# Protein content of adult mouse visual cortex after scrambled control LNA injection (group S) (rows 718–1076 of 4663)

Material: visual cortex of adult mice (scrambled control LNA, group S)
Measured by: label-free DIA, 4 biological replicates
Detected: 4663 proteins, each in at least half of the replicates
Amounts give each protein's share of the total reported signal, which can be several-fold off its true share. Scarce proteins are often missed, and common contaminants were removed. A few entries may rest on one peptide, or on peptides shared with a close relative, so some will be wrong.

Rank,Gene name,Abundance (ppm)
718,Itgav,250
719,Oxr1,250
720,Homer1,250
721,Ppid,250
722,Ndufa12,250
723,Rabggta,250
724,Hnrnpm,250
725,Lap3,250
726,Anp32a,250
727,Map2k1,250
728,Ppme1,250
729,Fkbp2,250
730,Ndufb6,250
731,Rpl15,250
732,Rpl14,240
733,Aldh1l1,240
734,Dstn,240
735,Ppp2r2a,240
736,Grm2,240
737,Dpp10,240
738,Khsrp,240
739,Coro1c,240
740,Hmgb1,240
741,Sepsecs,240
742,Ola1,240
743,Rala,240
744,Slc2a1,240
745,Snx27,240
746,Dhx29,240
747,Slc32a1,240
748,Mrpl13,240
749,Fabp7,240
750,Cct4,240
751,Camk2g,240
752,Cadm4,240
753,Pip5k1c,240
754,Rps3a,240
755,Arhgap1,240
756,Acly,240
757,mt-Nd3,240
758,Rpl35,230
759,Glod4,230
760,Dpysl5,230
761,Tstd3,230
762,Auh,230
763,Pmpcb,230
764,Dpp6,230
765,Adam22,230
766,Psma5,230
767,Pcmt1,230
768,Ppp1r9b,230
769,H3-5/H3-3a,230
770,Srcin1,230
771,Rpl24,230
772,Acadl,230
773,Timm13,230
774,Kif1a,230
775,Tpp2,230
776,Slc6a11,230
777,Brk1,230
778,Tcp1,230
779,Nrcam,230
780,Ppp1cc,230
781,Map2k2,220
782,Ahcy,220
783,Tardbp,220
784,Rph3a,220
785,Ncam2,220
786,Ddb1,220
787,Btbd17,220
788,Dmxl2,220
789,Prkar2b,220
790,Set,220
791,Hnrnpul2,220
792,Ttyh1,220
793,Rplp2,220
794,Psmb1,220
795,Dhx15,220
796,Pgp,220
797,Ndufa3,220
798,Gnas,220
799,Mtarc2,220
800,Hexb,220
801,Icam5,220
802,Gphn,220
803,Syncrip,220
804,Ensa,220
805,Rpl19,220
806,Srr,210
807,Selenbp1,210
808,Myh11,210
809,Hibadh,210
810,Utp20,210
811,Chchd3,210
812,Mt3,210
813,Kif3b,210
814,Ndufa11,210
815,Rogdi,210
816,Psma3,210
817,Sri,210
818,Dbt,210
819,Nedd8,210
820,Ndufa1,210
821,Eftud2,210
822,Pacs1,210
823,Cacna2d1,210
824,Purg,210
825,Pcca,210
826,Pgm1,210
827,Rprd1b,210
828,Psmc2,210
829,Hapln1,210
830,Abi2,210
831,Ndufb9,210
832,Epb41l1,210
833,Tktl1,200
834,Arpc5,200
835,Lmnb1,200
836,Hnrnpab,200
837,Clasp2,200
838,Srsf7,200
839,C2cd2l,200
840,Hsd17b10,200
841,Grb2,200
842,Cst3,200
843,Sgip1,200
844,Ap3d1,200
845,Sccpdh,200
846,Idh2,200
847,Prkacb,200
848,Hp1bp3,200
849,Clu,200
850,Rap2a,200
851,Tspan2,200
852,Agk,200
853,Aak1,200
854,Ivd,200
855,Nap1l4,200
856,Nisch,200
857,Grm3,200
858,Adh5,200
859,Khdrbs3,200
860,Srsf2,200
861,Ncs1,200
862,Psma6,200
863,Atox1,200
864,Pa2g4,200
865,Hdgf,200
866,Als2,200
867,Rufy3,200
868,Ndufab1,190
869,Dctn1,190
870,Aldh6a1,190
871,Ppm1h,190
872,Akap5,190
873,Sh3bgrl2,190
874,Slc30a3,190
875,Bcor,190
876,Gpr158,190
877,Rnh1,190
878,Rplp0,190
879,Get3,190
880,Dlg1,190
881,Cap1,190
882,Adap2,190
883,Rps20,190
884,Csnk2a1,190
885,Atp1b3,190
886,Sptb,190
887,Gmfb,190
888,Dync1li1,190
889,Pde1a,190
890,Ndufa6,190
891,Exoc3,190
892,Iws1,190
893,Psmb4,190
894,Tpt1,190
895,Myo18a,190
896,Pip4k2a,190
897,Wbp2,190
898,Pygl,190
899,Lsm3,190
900,Itpka,190
901,Kif2a,190
902,Dclk1,190
903,Plec,190
904,Lancl1,190
905,Wars1,190
906,Ndufb3,190
907,Atad3a,190
908,Tst,190
909,Idh1,190
910,Pgm2l1,180
911,Pzp,180
912,Dnajc5,180
913,Wdr37,180
914,Prxl2a,180
915,Letm1,180
916,Adk,180
917,Gng3,180
918,Ctsb,180
919,Cadm1,180
920,Slc6a17,180
921,Coro2b,180
922,Pdia6,180
923,Hdgfl3,180
924,Prkcb,180
925,Nceh1,180
926,Chmp4b,180
927,Sap25,180
928,Osbpl1a,180
929,Enoph1,180
930,Tecr,180
931,Cct7,180
932,Phyhipl,180
933,Ccdc124,180
934,Erp29,180
935,Cct5,180
936,Ngef,180
937,Naxe,180
938,Kcnab2,180
939,Bcas1,180
940,Rpl12,180
941,Ndrg3,180
942,Elmo2,180
943,Carm1,180
944,Iqsec2,180
945,Kcnq2,180
946,Cds1,180
947,Ndufs6,180
948,Ddx3x,180
949,Ubqln2,180
950,Dlg2,180
951,Hpx,180
952,Unc13a,180
953,Npm1,180
954,Kctd12,180
955,Gnb5,180
956,Srm,180
957,Pcsk1n,170
958,Rgs7,170
959,Psmd6,170
960,Fgd5,170
961,Hepacam,170
962,Trim28,170
963,Tmod1,170
964,Rab18,170
965,Rpl9,170
966,Sfxn1,170
967,Atp6v1g1,170
968,Psmc3,170
969,Scai,170
970,Snx12,170
971,Mtx2,170
972,Septin9,170
973,Eef1d,170
974,Kbtbd11,170
975,Flot1,170
976,Grin2b,170
977,Sh3bgrl,170
978,Dync1i1,170
979,Gabra1,170
980,Rhob,170
981,Fbxo2,170
982,Ctnnb1,170
983,Elob,170
984,Pdhx,170
985,Nutf2,170
986,Tomm22,170
987,Cdk5,170
988,Actr3b,170
989,Dlgap4,170
990,Slc6a1,170
991,Anp32b,170
992,Ndufb1,170
993,Nebl,170
994,Hook3,170
995,Psmb5,170
996,Prep,170
997,Wdr7,170
998,Gria2,170
999,Psmc1,170
1000,Rps23,170
1001,Epm2aip1,170
1002,Lxn,170
1003,Lgalsl,170
1004,Dpp3,170
1005,Rps24,170
1006,Rraga,170
1007,Cpne6,170
1008,Aars1,160
1009,Apba1,160
1010,Tomm40,160
1011,Rplp1,160
1012,Prkcsh,160
1013,Prkar1b,160
1014,Iars2,160
1015,Rps5,160
1016,Gabrb2,160
1017,Rab3c,160
1018,Slc1a4,160
1019,Brinp1,160
1020,Anxa3,160
1021,Bpnt1,160
1022,Lta4h,160
1023,Tollip,160
1024,Copb1,160
1025,Eif4g1,160
1026,Cyb5r3,160
1027,Mark3,160
1028,Rab23,160
1029,Naca,160
1030,Crym,160
1031,Iqsec1,160
1032,Myef2,160
1033,Nrxn1,160
1034,Pals2,160
1035,Prnp,160
1036,Nptx1,160
1037,Snrpd3,160
1038,Gps1,160
1039,Csnk1g1,160
1040,Crk,160
1041,Acat2,160
1042,Rab5b,160
1043,Pfdn5,160
1044,Echs1,160
1045,Grin1,160
1046,Eif2s1,160
1047,Ide,160
1048,Gnl1,160
1049,Hadh,160
1050,Mtch1,160
1051,Ctnna2,160
1052,Nsfl1c,160
1053,Uchl3,160
1054,Sh3gl3,150
1055,Tsc22d1,150
1056,Caskin1,150
1057,Prkar1a,150
1058,Fahd2a,150
1059,Tomm70,150
1060,Rps27,150
1061,Ptms,150
1062,Pias3,150
1063,Nrxn3,150
1064,H2az1/H2az2,150
1065,Lmntd1,150
1066,Cdc37,150
1067,Mat2b,150
1068,Purb,150
1069,Gria4,150
1070,Psmd7,150
1071,Add3,150
1072,Rpl11,150
1073,Ppa2,150
1074,Timm9,150
1075,Atic,150
1076,Sar1b,150